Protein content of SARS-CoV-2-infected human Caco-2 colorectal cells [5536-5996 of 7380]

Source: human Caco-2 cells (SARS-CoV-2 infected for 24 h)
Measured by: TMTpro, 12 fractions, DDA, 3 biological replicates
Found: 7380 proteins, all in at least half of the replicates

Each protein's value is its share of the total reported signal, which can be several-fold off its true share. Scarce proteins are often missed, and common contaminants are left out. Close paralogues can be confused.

PIGA – Phosphatidylinositol N-acetylglucosaminyltransferase subunit A	5.4 ppm
PDLIM2 – PDZ and LIM domain protein 2	5.4 ppm
FAM120B – Constitutive coactivator of peroxisome proliferator-activated receptor gamma	5.4 ppm
CAPN7 – Calpain-7	5.4 ppm
TP53 – Cellular tumor antigen p53	5.4 ppm
RABEPK – Rab9 effector protein with kelch motifs	5.4 ppm
TBC1D20 – TBC1 domain family member 20	5.4 ppm
KDM3A – Lysine-specific demethylase 3A	5.4 ppm
NT5C – 5'(3')-deoxyribonucleotidase, cytosolic type	5.4 ppm
RLF – Zinc finger protein Rlf	5.4 ppm
MGA – MAX gene-associated protein	5.4 ppm
MT-ND4 – NADH-ubiquinone oxidoreductase chain 4	5.4 ppm
AMOTL2 – Angiomotin-like protein 2	5.4 ppm
PRPF38A – Pre-mRNA-splicing factor 38A	5.4 ppm
RRN3 – RNA polymerase I-specific transcription initiation factor RRN3	5.4 ppm
SLC27A3 – Long-chain fatty acid transport protein 3	5.4 ppm
SORBS2 – Sorbin and SH3 domain-containing protein 2	5.4 ppm
BMPR2 – Bone morphogenetic protein receptor type-2	5.4 ppm
PPP2CB – Serine/threonine-protein phosphatase 2A catalytic subunit beta isoform	5.4 ppm
PEX1 – Peroxisomal ATPase PEX1	5.4 ppm
WDR76 – WD repeat-containing protein 76	5.4 ppm
SIAE – Sialate O-acetylesterase	5.4 ppm
SLC35F2 – Solute carrier family 35 member F2	5.4 ppm
FADD – FAS-associated death domain protein	5.3 ppm
PLA2G15 – Lysosomal phospholipase A and acyltransferase	5.3 ppm
PCSK9 – Proprotein convertase subtilisin/kexin type 9	5.3 ppm
GPN1 – GPN-loop GTPase 1	5.3 ppm
MTUS1 – Microtubule-associated tumor suppressor 1	5.3 ppm
PMS1 – PMS1 protein homolog 1	5.3 ppm
ACTR1B – Beta-centractin	5.3 ppm
UBAP1 – Ubiquitin-associated protein 1	5.3 ppm
GLT8D1 – Glycosyltransferase 8 domain-containing protein 1	5.3 ppm
CLGN – Calmegin	5.3 ppm
RAB30 – Ras-related protein Rab-30	5.3 ppm
DENND2D – DENN domain-containing protein 2D	5.3 ppm
TTC4 – Tetratricopeptide repeat protein 4	5.3 ppm
MTFMT – Methionyl-tRNA formyltransferase, mitochondrial	5.3 ppm
SLC25A40 – Mitochondrial glutathione transporter SLC25A40	5.3 ppm
SLC7A7 – Y+L amino acid transporter 1	5.3 ppm
CEP350 – Centrosome-associated protein 350	5.3 ppm
FBXO11 – F-box only protein 11	5.3 ppm
BBX – HMG box transcription factor BBX	5.3 ppm
CDK2AP1 – Cyclin-dependent kinase 2-associated protein 1	5.3 ppm
SUCO – SUN domain-containing ossification factor	5.3 ppm
CEP85 – Centrosomal protein of 85 kDa	5.3 ppm
DOHH – Deoxyhypusine hydroxylase	5.3 ppm
AXL – Tyrosine-protein kinase receptor UFO	5.3 ppm
GLUD2 – Glutamate dehydrogenase 2, mitochondrial	5.2 ppm
GLB1L2 – Beta-galactosidase-1-like protein 2	5.2 ppm
ZNF800 – Zinc finger protein 800	5.2 ppm
NAALADL2 – Inactive N-acetylated-alpha-linked acidic dipeptidase-like protein 2	5.2 ppm
GIPC2 – PDZ domain-containing protein GIPC2	5.2 ppm
GSTZ1 – Maleylacetoacetate isomerase	5.2 ppm
ZCCHC17 – Zinc finger CCHC domain-containing protein 17	5.2 ppm
VLDLR – Very low-density lipoprotein receptor	5.2 ppm
FAH – Fumarylacetoacetase	5.2 ppm
GOLPH3L – Golgi phosphoprotein 3-like	5.2 ppm
SENP1 – Sentrin-specific protease 1	5.2 ppm
RETREG2 – Reticulophagy regulator 2	5.2 ppm
TXNDC15 – Thioredoxin domain-containing protein 15	5.2 ppm
PGAP4 – GPI-N-acetylgalactosamine transferase PGAP4	5.2 ppm
CPNE8 – Copine-8	5.2 ppm
MYCBP2 – E3 ubiquitin-protein ligase MYCBP2	5.2 ppm
ARHGEF28 – Rho guanine nucleotide exchange factor 28	5.2 ppm
AKR1C2 – Aldo-keto reductase family 1 member C2	5.2 ppm
ZFAND2B – AN1-type zinc finger protein 2B	5.2 ppm
MT-ND2 – NADH-ubiquinone oxidoreductase chain 2	5.2 ppm
UPRT – Uracil phosphoribosyltransferase homolog	5.2 ppm
CHM – Rab proteins geranylgeranyltransferase component A 1	5.2 ppm
CXXC5 – CXXC-type zinc finger protein 5	5.1 ppm
FANCA – Fanconi anemia group A protein	5.1 ppm
B4GALT5 – Beta-1,4-galactosyltransferase 5	5.1 ppm
MSL3 – MSL complex subunit 3	5.1 ppm
POMK – Protein O-mannose kinase	5.1 ppm
MAP4K3 – Mitogen-activated protein kinase kinase kinase kinase 3	5.1 ppm
TGFBR1 – TGF-beta receptor type-1	5.1 ppm
CYSTM1 – Cysteine-rich and transmembrane domain-containing protein 1	5.1 ppm
PRKACA – cAMP-dependent protein kinase catalytic subunit alpha	5.1 ppm
ITPKC – Inositol-trisphosphate 3-kinase C	5.1 ppm
RHOBTB3 – Rho-related BTB domain-containing protein 3	5.1 ppm
SERINC1 – Serine incorporator 1	5.1 ppm
RNF31 – E3 ubiquitin-protein ligase RNF31	5.1 ppm
GLRX – Glutaredoxin-1	5.1 ppm
DHRS3 – Short-chain dehydrogenase/reductase 3	5.1 ppm
MT-CO1 – Cytochrome c oxidase subunit 1	5.1 ppm
WDR45 – WD repeat domain phosphoinositide-interacting protein 4	5.1 ppm
AGPAT4 – 1-acyl-sn-glycerol-3-phosphate acyltransferase delta	5.1 ppm
TBC1D8B – TBC1 domain family member 8B	5.1 ppm
CYP27A1 – Sterol 26-hydroxylase, mitochondrial	5.1 ppm
SMAP2 – Stromal membrane-associated protein 2	5 ppm
TAF1C – TATA box-binding protein-associated factor RNA polymerase I subunit C	5 ppm
RECQL5 – ATP-dependent DNA helicase Q5	5 ppm
CYB5R4 – Cytochrome b5 reductase 4	5 ppm
ANK2 – Ankyrin-2	5 ppm
TRAFD1 – TRAF-type zinc finger domain-containing protein 1	5 ppm
INTS6 – Integrator complex subunit 6	5 ppm
STEAP3 – Metalloreductase STEAP3	5 ppm
DNM3 – Dynamin-3	5 ppm
SYNJ1 – Synaptojanin-1	5 ppm
EPM2AIP1 – EPM2A-interacting protein 1	5 ppm
ARL8A – ADP-ribosylation factor-like protein 8A	5 ppm
SENP2 – Sentrin-specific protease 2	5 ppm
HMGA2 – High mobility group protein HMGI-C	5 ppm
INO80 – Chromatin-remodeling ATPase INO80	5 ppm
CIC – Protein capicua homolog	5 ppm
GNB4 – Guanine nucleotide-binding protein subunit beta-4	5 ppm
KLHL36 – Kelch-like protein 36	5 ppm
WIPI2 – WD repeat domain phosphoinositide-interacting protein 2	5 ppm
CEBPA – CCAAT/enhancer-binding protein alpha	5 ppm
SLC4A7 – Sodium bicarbonate cotransporter 3	4.9 ppm
TRAPPC12 – Trafficking protein particle complex subunit 12	4.9 ppm
CMTM6 – CKLF-like MARVEL transmembrane domain-containing protein 6	4.9 ppm
MYO5A – Unconventional myosin-Va	4.9 ppm
SMG7 – Nonsense-mediated mRNA decay factor SMG7	4.9 ppm
GRAMD2B – GRAM domain-containing protein 2B	4.9 ppm
INTS8 – Integrator complex subunit 8	4.9 ppm
ENPP4 – Bis(5'-adenosyl)-triphosphatase ENPP4	4.9 ppm
PIP4K2A – Phosphatidylinositol 5-phosphate 4-kinase type-2 alpha	4.9 ppm
ZFP91 – E3 ubiquitin-protein ligase ZFP91	4.9 ppm
HDDC2 – 5'-deoxynucleotidase HDDC2	4.9 ppm
CCDC167 – Coiled-coil domain-containing protein 167	4.9 ppm
DENND4A – C-myc promoter-binding protein	4.9 ppm
RNF113A – E3 ubiquitin-protein ligase RNF113A	4.9 ppm
LMBRD2 – G-protein coupled receptor-associated protein LMBRD2	4.9 ppm
DSCC1 – Sister chromatid cohesion protein DCC1	4.9 ppm
NEDD1 – Protein NEDD1	4.9 ppm
RNF220 – E3 ubiquitin-protein ligase RNF220	4.9 ppm
HPS3 – BLOC-2 complex member HPS3	4.9 ppm
ATP6V1B1 – V-type proton ATPase subunit B, kidney isoform	4.9 ppm
RIOK1 – Serine/threonine-protein kinase RIO1	4.9 ppm
CEACAM1 – Cell adhesion molecule CEACAM1	4.9 ppm
FBXO3 – F-box only protein 3	4.9 ppm
OSBPL10 – Oxysterol-binding protein-related protein 10	4.9 ppm
POGLUT1 – Protein O-glucosyltransferase 1	4.8 ppm
EPC1 – Enhancer of polycomb homolog 1	4.8 ppm
PITPNM1 – Membrane-associated phosphatidylinositol transfer protein 1	4.8 ppm
VMP1 – Vacuole membrane protein 1	4.8 ppm
ABRACL – Costars family protein ABRACL	4.8 ppm
JADE2 – E3 ubiquitin-protein ligase Jade-2	4.8 ppm
BRD9 – Bromodomain-containing protein 9	4.8 ppm
ELL – RNA polymerase II elongation factor ELL	4.8 ppm
DNASE1L1 – Deoxyribonuclease-1-like 1	4.8 ppm
PRR14L – Protein PRR14L	4.8 ppm
TMEM131 – Transmembrane protein 131	4.8 ppm
POM121C – Nuclear envelope pore membrane protein POM 121C	4.8 ppm
C11orf54 – Ester hydrolase C11orf54	4.8 ppm
C6orf89 – Bombesin receptor-activated protein C6orf89	4.8 ppm
HDAC6 – Protein deacetylase HDAC6	4.8 ppm
CDCA2 – Cell division cycle-associated protein 2	4.8 ppm
ASGR1 – Asialoglycoprotein receptor 1	4.8 ppm
POMGNT1 – Protein O-linked-mannose beta-1,2-N-acetylglucosaminyltransferase 1	4.8 ppm
UVRAG – UV radiation resistance-associated gene protein	4.8 ppm
CCNL2 – Cyclin-L2	4.8 ppm
TMEM135 – Transmembrane protein 135	4.7 ppm
LNPK – Endoplasmic reticulum junction formation protein lunapark	4.7 ppm
RABEP1 – Rab GTPase-binding effector protein 1	4.7 ppm
PEX6 – Peroxisomal ATPase PEX6	4.7 ppm
CALCOCO1 – Calcium-binding and coiled-coil domain-containing protein 1	4.7 ppm
ARPIN – Arpin	4.7 ppm
TRIM2 – Tripartite motif-containing protein 2	4.7 ppm
NAF1 – H/ACA ribonucleoprotein complex non-core subunit NAF1	4.7 ppm
CBX4 – E3 SUMO-protein ligase CBX4	4.7 ppm
RPTOR – Regulatory-associated protein of mTOR	4.7 ppm
SSBP3 – Single-stranded DNA-binding protein 3	4.7 ppm
KANK2 – KN motif and ankyrin repeat domain-containing protein 2	4.7 ppm
KMT2C – Histone-lysine N-methyltransferase 2C	4.7 ppm
TPRKB – EKC/KEOPS complex subunit TPRKB	4.7 ppm
SEMA4C – Semaphorin-4C	4.7 ppm
RGS19 – Regulator of G-protein signaling 19	4.7 ppm
SMTNL2 – Smoothelin-like protein 2	4.7 ppm
CTBS – Di-N-acetylchitobiase	4.7 ppm
MPDU1 – Mannose-P-dolichol utilization defect 1 protein	4.7 ppm
ARVCF – Splicing regulator ARVCF	4.7 ppm
SEZ6L2 – Seizure 6-like protein 2	4.7 ppm
PANK3 – Pantothenate kinase 3	4.7 ppm
NIN – Ninein	4.6 ppm
PHC2 – Polyhomeotic-like protein 2	4.6 ppm
ZNF318 – Zinc finger protein 318	4.6 ppm
EPS8L3 – Epidermal growth factor receptor kinase substrate 8-like protein 3	4.6 ppm
BSDC1 – BSD domain-containing protein 1	4.6 ppm
BCL7C – B-cell CLL/lymphoma 7 protein family member C	4.6 ppm
SENP6 – Sentrin-specific protease 6	4.6 ppm
TAOK2 – Serine/threonine-protein kinase TAO2	4.6 ppm
ARK2N – Protein ARK2N	4.6 ppm
PTP4A2 – Protein tyrosine phosphatase type IVA 2	4.6 ppm
IBTK – Inhibitor of Bruton tyrosine kinase	4.6 ppm
NAXD – ATP-dependent (S)-NAD(P)H-hydrate dehydratase	4.6 ppm
SCLY – Selenocysteine lyase	4.6 ppm
GTSE1 – G2 and S phase-expressed protein 1	4.6 ppm
DDHD2 – Triacylglycerol hydrolase DDHD2	4.6 ppm
ABLIM3 – Actin-binding LIM protein 3	4.6 ppm
PHC3 – Polyhomeotic-like protein 3	4.6 ppm
COMMD6 – COMM domain-containing protein 6	4.6 ppm
APOD – Apolipoprotein D	4.6 ppm
PDE4D – 3',5'-cyclic-AMP phosphodiesterase 4D	4.6 ppm
B3GLCT – Beta-1,3-glucosyltransferase	4.6 ppm
BARD1 – BRCA1-associated RING domain protein 1	4.6 ppm
KBTBD2 – Kelch repeat and BTB domain-containing protein 2	4.5 ppm
ZNF629 – Zinc finger protein 629	4.5 ppm
RWDD4 – RWD domain-containing protein 4	4.5 ppm
MARK3 – MAP/microtubule affinity-regulating kinase 3	4.5 ppm
ARFRP1 – ADP-ribosylation factor-related protein 1	4.5 ppm
HACL1 – 2-hydroxyacyl-CoA lyase 1	4.5 ppm
HMGN5 – High mobility group nucleosome-binding domain-containing protein 5	4.5 ppm
RAB17 – Ras-related protein Rab-17	4.5 ppm
SLC49A4 – Solute carrier family 49 member 4	4.5 ppm
CTDSP1 – Carboxy-terminal domain RNA polymerase II polypeptide A small phosphatase 1	4.5 ppm
MTMR6 – Phosphatidylinositol-3,5-bisphosphate 3-phosphatase MTMR6	4.5 ppm
SLC30A9 – Proton-coupled zinc antiporter SLC30A9, mitochondrial	4.5 ppm
MMP15 – Matrix metalloproteinase-15	4.5 ppm
ZNF330 – Zinc finger protein 330	4.5 ppm
DNAH2 – Dynein axonemal heavy chain 2	4.5 ppm
PLLP – Plasmolipin	4.5 ppm
APTX – Aprataxin	4.5 ppm
WDR62 – WD repeat-containing protein 62	4.5 ppm
TLCD4 – TLC domain-containing protein 4	4.4 ppm
TRAF4 – TNF receptor-associated factor 4	4.4 ppm
WRAP53 – Telomerase Cajal body protein 1	4.4 ppm
COMMD7 – COMM domain-containing protein 7	4.4 ppm
TUBGCP4 – Gamma-tubulin complex component 4	4.4 ppm
MELK – Maternal embryonic leucine zipper kinase	4.4 ppm
MAN2B2 – Epididymis-specific alpha-mannosidase	4.4 ppm
TYRO3 – Tyrosine-protein kinase receptor TYRO3	4.4 ppm
TIMMDC1 – Complex I assembly factor TIMMDC1, mitochondrial	4.4 ppm
SLC6A6 – Sodium- and chloride-dependent taurine transporter	4.4 ppm
TRPV4 – Transient receptor potential cation channel subfamily V member 4	4.4 ppm
SGF29 – SAGA-associated factor 29	4.4 ppm
CYHR1 – Cysteine and histidine-rich protein 1	4.4 ppm
CCNDBP1 – Cyclin-D1-binding protein 1	4.4 ppm
MAB21L4 – Protein mab-21-like 4	4.4 ppm
CUTA – Protein CutA	4.4 ppm
MKLN1 – Muskelin	4.4 ppm
POLR2F – DNA-directed RNA polymerases I, II, and III subunit RPABC2	4.4 ppm
LIG4 – DNA ligase 4	4.4 ppm
KIFAP3 – Kinesin-associated protein 3	4.3 ppm
KDM6A – Lysine-specific demethylase 6A	4.3 ppm
TERF1 – Telomeric repeat-binding factor 1	4.3 ppm
NDRG2 – Protein NDRG2	4.3 ppm
CLN3 – Battenin	4.3 ppm
TUSC2 – Tumor suppressor candidate 2	4.3 ppm
SELENOK – Selenoprotein K	4.3 ppm
EPHX2 – Bifunctional epoxide hydrolase 2	4.3 ppm
BLTP2 – Bridge-like lipid transfer protein family member 2	4.3 ppm
COX16 – Cytochrome c oxidase assembly protein COX16 homolog, mitochondrial	4.3 ppm
ATF1 – Cyclic AMP-dependent transcription factor ATF-1	4.3 ppm
LRRC14 – Leucine-rich repeat-containing protein 14	4.3 ppm
PIK3AP1 – Phosphoinositide 3-kinase adapter protein 1	4.3 ppm
BLM – RecQ-like DNA helicase BLM	4.3 ppm
UGT2A3 – UDP-glucuronosyltransferase 2A3	4.3 ppm
H2BC12 – Histone H2B type 1-K	4.3 ppm
HOMER3 – Homer protein homolog 3	4.3 ppm
SIGLEC6 – Sialic acid-binding Ig-like lectin 6	4.3 ppm
ATF2 – Cyclic AMP-dependent transcription factor ATF-2	4.3 ppm
ARHGAP10 – Rho GTPase-activating protein 10	4.3 ppm
PRKD3 – Serine/threonine-protein kinase D3	4.3 ppm
HAUS1 – HAUS augmin-like complex subunit 1	4.3 ppm
MGAT5 – Alpha-1,6-mannosylglycoprotein 6-beta-N-acetylglucosaminyltransferase A	4.3 ppm
MED13 – Mediator of RNA polymerase II transcription subunit 13	4.3 ppm
TNS1 – Tensin-1	4.3 ppm
RASAL1 – RasGAP-activating-like protein 1	4.3 ppm
LENG1 – Leukocyte receptor cluster member 1	4.3 ppm
CDK13 – Cyclin-dependent kinase 13	4.3 ppm
RGPD5 – RANBP2-like and GRIP domain-containing protein 5/6	4.2 ppm
CCDC186 – Coiled-coil domain-containing protein 186	4.2 ppm
STK3 – Serine/threonine-protein kinase 3	4.2 ppm
ZNF664 – Zinc finger protein 664	4.2 ppm
JPH1 – Junctophilin-1	4.2 ppm
STK31 – Serine/threonine-protein kinase 31	4.2 ppm
MFSD3 – Major facilitator superfamily domain-containing protein 3	4.2 ppm
RECQL4 – ATP-dependent DNA helicase Q4	4.2 ppm
WDR89 – WD repeat-containing protein 89	4.2 ppm
MIS18BP1 – Mis18-binding protein 1	4.2 ppm
TMEM160 – Transmembrane protein 160	4.2 ppm
TCF7L2 – Transcription factor 7-like 2	4.2 ppm
SDC1 – Syndecan-1	4.2 ppm
UCK1 – Uridine-cytidine kinase 1	4.2 ppm
RIPK2 – Receptor-interacting serine/threonine-protein kinase 2	4.2 ppm
MICB – MHC class I polypeptide-related sequence B	4.2 ppm
RNF128 – E3 ubiquitin-protein ligase RNF128	4.2 ppm
SLC9A7 – Sodium/hydrogen exchanger 7	4.2 ppm
PRKAR1B – cAMP-dependent protein kinase type I-beta regulatory subunit	4.2 ppm
EML3 – Echinoderm microtubule-associated protein-like 3	4.2 ppm
NDUFB8 – NADH dehydrogenase [ubiquinone] 1 beta subcomplex subunit 8, mitochondrial	4.2 ppm
LAMA1 – Laminin subunit alpha-1	4.2 ppm
AGGF1 – Angiogenic factor with G patch and FHA domains 1	4.2 ppm
CDC42EP1 – Cdc42 effector protein 1	4.2 ppm
IRS4 – Insulin receptor substrate 4	4.2 ppm
ARFGEF3 – Brefeldin A-inhibited guanine nucleotide-exchange protein 3	4.2 ppm
MORC4 – MORC family CW-type zinc finger protein 4	4.2 ppm
RAB19 – Ras-related protein Rab-19	4.2 ppm
ZNF106 – Zinc finger protein 106	4.1 ppm
FIGNL1 – Fidgetin-like protein 1	4.1 ppm
SURF2 – Surfeit locus protein 2	4.1 ppm
RCE1 – CAAX prenyl protease 2	4.1 ppm
DHDDS – Dehydrodolichyl diphosphate synthase complex subunit DHDDS	4.1 ppm
PAPOLG – Poly(A) polymerase gamma	4.1 ppm
GPS2 – G protein pathway suppressor 2	4.1 ppm
LRP6 – Low-density lipoprotein receptor-related protein 6	4.1 ppm
EDEM2 – ER degradation-enhancing alpha-mannosidase-like protein 2	4.1 ppm
EPHA1 – Ephrin type-A receptor 1	4.1 ppm
RABGAP1L – Rab GTPase-activating protein 1-like	4.1 ppm
ASMTL – Probable bifunctional dTTP/UTP pyrophosphatase/methyltransferase protein	4.1 ppm
SLC1A4 – Neutral amino acid transporter A	4.1 ppm
MYO10 – Unconventional myosin-X	4.1 ppm
ZC3H3 – Zinc finger CCCH domain-containing protein 3	4.1 ppm
PARP2 – Poly [ADP-ribose] polymerase 2	4.1 ppm
ASXL1 – Polycomb group protein ASXL1	4.1 ppm
PLD1 – Phospholipase D1	4.1 ppm
SCAP – Sterol regulatory element-binding protein cleavage-activating protein	4 ppm
IKBKG – NF-kappa-B essential modulator	4 ppm
F2RL1 – Proteinase-activated receptor 2	4 ppm
NR2C2 – Nuclear receptor subfamily 2 group C member 2	4 ppm
ADCK5 – Uncharacterized aarF domain-containing protein kinase 5	4 ppm
PHLDB3 – Pleckstrin homology-like domain family B member 3	4 ppm
ESPL1 – Separin	4 ppm
DOLK – Dolichol kinase	4 ppm
ZCCHC7 – Zinc finger CCHC domain-containing protein 7	4 ppm
P3H4 – Endoplasmic reticulum protein SC65	4 ppm
GORASP1 – Golgi reassembly-stacking protein 1	4 ppm
GRAMD4 – GRAM domain-containing protein 4	4 ppm
SH3D19 – SH3 domain-containing protein 19	4 ppm
MBTPS1 – Membrane-bound transcription factor site-1 protease	4 ppm
EPHB2 – Ephrin type-B receptor 2	4 ppm
RSRC1 – Serine/Arginine-related protein 53	4 ppm
TTF2 – Transcription termination factor 2	4 ppm
KANSL3 – KAT8 regulatory NSL complex subunit 3	4 ppm
ZNF593 – Zinc finger protein 593	4 ppm
SYNE3 – Nesprin-3	4 ppm
PARVB – Beta-parvin	4 ppm
TSEN54 – tRNA-splicing endonuclease subunit Sen54	4 ppm
GLYCTK – Glycerate kinase	4 ppm
TRIM44 – Tripartite motif-containing protein 44	4 ppm
IVNS1ABP – Influenza virus NS1A-binding protein	4 ppm
MRM2 – rRNA methyltransferase 2, mitochondrial	4 ppm
MIB1 – E3 ubiquitin-protein ligase MIB1	3.9 ppm
INTS15 – Integrator complex subunit 15	3.9 ppm
SMIM7 – Small integral membrane protein 7	3.9 ppm
MAGI3 – Membrane-associated guanylate kinase, WW and PDZ domain-containing protein 3	3.9 ppm
TBCK – TBC domain-containing protein kinase-like protein	3.9 ppm
TRAPPC10 – Trafficking protein particle complex subunit 10	3.9 ppm
MTFR1 – Mitochondrial fission regulator 1	3.9 ppm
FKBP7 – Peptidyl-prolyl cis-trans isomerase FKBP7	3.9 ppm
SPINDOC – Spindlin interactor and repressor of chromatin-binding protein	3.9 ppm
SNX33 – Sorting nexin-33	3.9 ppm
SLC44A1 – Choline transporter-like protein 1	3.9 ppm
TMEM161B – Transmembrane protein 161B	3.9 ppm
PGM5 – Phosphoglucomutase-like protein 5	3.9 ppm
TAF5L – TAF5-like RNA polymerase II p300/CBP-associated factor-associated factor 65 kDa subunit 5L	3.9 ppm
CDH6 – Cadherin-6	3.9 ppm
CENPH – Centromere protein H	3.9 ppm
KIRREL1 – Kin of IRRE-like protein 1	3.9 ppm
ZNF532 – Zinc finger protein 532	3.9 ppm
GK5 – Glycerol kinase 5	3.9 ppm
OLR1 – Oxidized low-density lipoprotein receptor 1	3.9 ppm
AGO1 – Protein argonaute-1	3.9 ppm
PANK1 – Pantothenate kinase 1	3.9 ppm
ENGASE – Cytosolic endo-beta-N-acetylglucosaminidase	3.9 ppm
ATP4A – Potassium-transporting ATPase alpha chain 1	3.9 ppm
KEAP1 – Kelch-like ECH-associated protein 1	3.8 ppm
C3orf38 – Uncharacterized protein C3orf38	3.8 ppm
ATP2B2 – Plasma membrane calcium-transporting ATPase 2	3.8 ppm
RPS6KB2 – Ribosomal protein S6 kinase beta-2	3.8 ppm
POLR1D – DNA-directed RNA polymerases I and III subunit RPAC2	3.8 ppm
BCL2L12 – Bcl-2-like protein 12	3.8 ppm
CKS2 – Cyclin-dependent kinases regulatory subunit 2	3.8 ppm
NR2C2AP – Nuclear receptor 2C2-associated protein	3.8 ppm
NME6 – Nucleoside diphosphate kinase 6	3.8 ppm
C19orf53 – Leydig cell tumor 10 kDa protein homolog	3.8 ppm
WDR24 – GATOR2 complex protein WDR24	3.8 ppm
RASA2 – Ras GTPase-activating protein 2	3.8 ppm
SLC16A7 – Monocarboxylate transporter 2	3.8 ppm
CMTM4 – CKLF-like MARVEL transmembrane domain-containing protein 4	3.8 ppm
DMAC2 – Distal membrane-arm assembly complex protein 2	3.8 ppm
HECTD4 – Probable E3 ubiquitin-protein ligase HECTD4	3.8 ppm
A2ML1 – Alpha-2-macroglobulin-like protein 1	3.8 ppm
KLHDC2 – Kelch domain-containing protein 2	3.8 ppm
DOP1B – Protein DOP1B	3.8 ppm
AP4M1 – AP-4 complex subunit mu-1	3.8 ppm
CMTR2 – Cap-specific mRNA (nucleoside-2'-O-)-methyltransferase 2	3.7 ppm
GALNT12 – Polypeptide N-acetylgalactosaminyltransferase 12	3.7 ppm
MORC3 – MORC family CW-type zinc finger protein 3	3.7 ppm
FRAS1 – Extracellular matrix organizing protein FRAS1	3.7 ppm
N4BP2 – NEDD4-binding protein 2	3.7 ppm
SNUPN – Snurportin-1	3.7 ppm
DOLPP1 – Dolichyldiphosphatase 1	3.7 ppm
TEAD4 – Transcriptional enhancer factor TEF-3	3.7 ppm
TGIF1 – Homeobox protein TGIF1	3.7 ppm
ERCC4 – DNA repair endonuclease XPF	3.7 ppm
CENPI – Centromere protein I	3.7 ppm
SIRT3 – NAD-dependent protein deacetylase sirtuin-3, mitochondrial	3.7 ppm
JUND – Transcription factor JunD	3.7 ppm
MAP3K2 – Mitogen-activated protein kinase kinase kinase 2	3.7 ppm
KDM1B – Lysine-specific histone demethylase 2	3.7 ppm
FOSL1 – Fos-related antigen 1	3.7 ppm
TMEM167A – Protein kish-A	3.7 ppm
STAT6 – Signal transducer and activator of transcription 6	3.7 ppm
RUNX1 – Runt-related transcription factor 1	3.7 ppm
PLPP3 – Phospholipid phosphatase 3	3.7 ppm
NEK6 – Serine/threonine-protein kinase Nek6	3.7 ppm
MAD2L1BP – MAD2L1-binding protein	3.7 ppm
PRR5 – Proline-rich protein 5	3.7 ppm
PIKFYVE – 1-phosphatidylinositol 3-phosphate 5-kinase	3.7 ppm
SLC12A3 – Solute carrier family 12 member 3	3.7 ppm
MTO1 – 5-taurinomethyluridine-[tRNA] synthase subunit MTO1, mitochondrial	3.7 ppm
UGCG – Ceramide glucosyltransferase	3.7 ppm
TXNDC16 – Thioredoxin domain-containing protein 16	3.6 ppm
CD99 – CD99 antigen	3.6 ppm
USP33 – Ubiquitin carboxyl-terminal hydrolase 33	3.6 ppm
LMTK2 – Serine/threonine-protein kinase LMTK2	3.6 ppm
UBN2 – Ubinuclein-2	3.6 ppm
TMEM179B – Transmembrane protein 179B	3.6 ppm
ALG12 – Dol-P-Man:Man(7)GlcNAc(2)-PP-Dol alpha-1,6-mannosyltransferase	3.6 ppm
SLC20A1 – Sodium-dependent phosphate transporter 1	3.6 ppm
UNG – Uracil-DNA glycosylase	3.6 ppm
PTPN13 – Tyrosine-protein phosphatase non-receptor type 13	3.6 ppm
EMC10 – ER membrane protein complex subunit 10	3.6 ppm
CRBN – Protein cereblon	3.6 ppm
CUEDC2 – CUE domain-containing protein 2	3.6 ppm
UGGT2 – UDP-glucose:glycoprotein glucosyltransferase 2	3.6 ppm
USP25 – Ubiquitin carboxyl-terminal hydrolase 25	3.6 ppm
MAP7D3 – MAP7 domain-containing protein 3	3.6 ppm
HDHD2 – Haloacid dehalogenase-like hydrolase domain-containing protein 2	3.6 ppm
CTTNBP2NL – CTTNBP2 N-terminal-like protein	3.6 ppm
PPCDC – Phosphopantothenoylcysteine decarboxylase	3.6 ppm
MMS22L – Protein MMS22-like	3.6 ppm
RAC3 – Ras-related C3 botulinum toxin substrate 3	3.6 ppm
SNX30 – Sorting nexin-30	3.6 ppm
HLA-B – HLA class I histocompatibility antigen, B alpha chain	3.6 ppm
OSTM1 – Osteopetrosis-associated transmembrane protein 1	3.5 ppm
BACH1 – Transcription regulator protein BACH1	3.5 ppm
TNFRSF21 – Tumor necrosis factor receptor superfamily member 21	3.5 ppm
YPEL5 – Protein yippee-like 5	3.5 ppm
TIPIN – TIMELESS-interacting protein	3.5 ppm
SMYD3 – Histone-lysine N-methyltransferase SMYD3	3.5 ppm
RTN2 – Reticulon-2	3.5 ppm
AP5B1 – AP-5 complex subunit beta-1	3.5 ppm
RNF123 – E3 ubiquitin-protein ligase RNF123	3.5 ppm
NT5C3B – 7-methylguanosine phosphate-specific 5'-nucleotidase	3.5 ppm
LIN54 – Protein lin-54 homolog	3.5 ppm
TCF3 – Transcription factor E2-alpha	3.5 ppm
SLC39A11 – Zinc transporter ZIP11	3.5 ppm
KAT2A – Histone acetyltransferase KAT2A	3.5 ppm
MGAT3 – Beta-1,4-mannosyl-glycoprotein 4-beta-N-acetylglucosaminyltransferase	3.5 ppm
CHST14 – Carbohydrate sulfotransferase 14	3.5 ppm
PIGQ – Phosphatidylinositol N-acetylglucosaminyltransferase subunit Q	3.5 ppm
SLC25A26 – Mitochondrial S-adenosylmethionine carrier protein	3.5 ppm
MSRA – Mitochondrial peptide methionine sulfoxide reductase	3.5 ppm
PRR36 – Proline-rich protein 36	3.5 ppm
UBP1 – Upstream-binding protein 1	3.5 ppm
DNAJB4 – DnaJ homolog subfamily B member 4	3.5 ppm
SLC46A1 – Proton-coupled folate transporter	3.5 ppm
ZFP64 – Zinc finger protein 64	3.5 ppm
TCP11L1 – T-complex protein 11-like protein 1	3.5 ppm
RAB3B – Ras-related protein Rab-3B	3.5 ppm
NOTCH3 – Neurogenic locus notch homolog protein 3	3.5 ppm
WRN – Bifunctional 3'-5' exonuclease/ATP-dependent helicase WRN	3.5 ppm
DCUN1D3 – DCN1-like protein 3	3.5 ppm
AMOT – Angiomotin	3.5 ppm
PLEKHA2 – Pleckstrin homology domain-containing family A member 2	3.5 ppm
NSMCE2 – E3 SUMO-protein ligase NSE2	3.5 ppm
NHEJ1 – Non-homologous end-joining factor 1	3.5 ppm